# Sus scrofa XP_005668474 plastin-2

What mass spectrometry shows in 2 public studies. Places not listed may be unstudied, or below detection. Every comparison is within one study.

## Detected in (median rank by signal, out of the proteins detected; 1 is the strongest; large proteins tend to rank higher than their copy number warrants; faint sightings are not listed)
liver: rank 700 of 1500 (1 study)
adenohypophysis: rank 1400 of 2600 (1 study)

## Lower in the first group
liver of two-year-old female pigs | MIDY (mutant INS gene induced diabetes) vs wild type | 1.6-fold (n=4)